Caenorhabditis elegans C52E12.1a RING-type E3 ubiquitin transferase

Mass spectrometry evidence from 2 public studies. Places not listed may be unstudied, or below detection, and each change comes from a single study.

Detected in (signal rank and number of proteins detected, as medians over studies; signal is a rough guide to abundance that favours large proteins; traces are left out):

- L4 larva — #1800 of 6000 (1 study)
- whole body — #2900 of 5800 (2 studies, 2500 to 3300)

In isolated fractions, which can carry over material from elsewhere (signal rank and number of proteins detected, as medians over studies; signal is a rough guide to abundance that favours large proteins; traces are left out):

- L4 larva, mitochondria — #1500 of 5900 (1 study)